Tb927.10.6310 – major vault protein, putative in Trypanosoma brucei

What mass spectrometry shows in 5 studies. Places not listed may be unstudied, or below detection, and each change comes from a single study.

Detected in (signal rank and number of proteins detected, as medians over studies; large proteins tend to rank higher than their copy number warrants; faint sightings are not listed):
bloodstream form  rank 840 of 3900 (1 study)
cultured cells  rank 1200 of 3600 (3 studies, 880 to 1900)

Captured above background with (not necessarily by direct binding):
eYFP-MVP1 pull-down vs untagged parental control, Brij-36 low salt [anti-GFP pull-downs from procyclic-form Trypanosoma brucei brucei cells]: quantified only in eYFP-MVP1 (n=3)
eYFP-MVP1 pull-down vs untagged parental control, Triton X-100 high salt [anti-GFP pull-downs from procyclic-form Trypanosoma brucei brucei cells]: quantified only in eYFP-MVP1 (n=3)
eYFP-MVP1 pull-down vs untagged parental control, Triton X-100 low salt [anti-GFP pull-downs from procyclic-form Trypanosoma brucei brucei cells]: quantified only in eYFP-MVP1 (n=3)